# Galectin-3-binding protein (LGALS3BP) in Bos taurus

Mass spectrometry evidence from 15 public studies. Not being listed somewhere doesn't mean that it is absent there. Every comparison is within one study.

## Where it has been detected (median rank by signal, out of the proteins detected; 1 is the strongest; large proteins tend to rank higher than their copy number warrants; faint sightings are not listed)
granulosa cells; no. 280 of 4100 (1 study)
blood serum; no. 96 of 400 (1 study)
corpus luteum; no. 340 of 1700 (1 study)
myoblasts; no. 600 of 4800 (1 study)
cumulus cells; no. 400 of 2100 (1 study)
endometrial epithelial cells; no. 360 of 1700 (1 study)
sperm; no. 650 of 1700 (1 study)
testis; no. 1300 of 4400 (1 study)
MDBK cells (Bos taurus with Caprine alphaherpesvirus 1); no. 1300 of 3100 (1 study)
submandibular gland; no. 1300 of 3100 (1 study)
MDBK cells; no. 1400 of 3100 (1 study)
kidney; no. 2500 of 5200 (1 study)

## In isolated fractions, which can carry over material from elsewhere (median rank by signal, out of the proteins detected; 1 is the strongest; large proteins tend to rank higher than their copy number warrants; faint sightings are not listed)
seminal plasma, extracellular vesicles; no. 30 of 1800 (1 study)
fetal bovine serum, small extracellular vesicles; no. 29 of 800 (1 study)
blood serum, filter-retained particles; no. 120 of 1100 (1 study)
uterine fluid, extracellular vesicles; no. 170 of 1600 (2 studies, 36 to 300)

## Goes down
estrous cycle day 8-12 vs day 5-7, in corpus luteum of German Fleckvieh dairy cows: 1.6x (n=8)
heat inactivation after EV depletion vs no heat inactivation, in small extracellular vesicles isolated by ultracentrifugation from foetal bovine serum: 5.5x (n=3)
heat inactivation after EV depletion vs heat inactivation before EV depletion, in small extracellular vesicles isolated by ultracentrifugation from foetal bovine serum: 2.2x (n=3)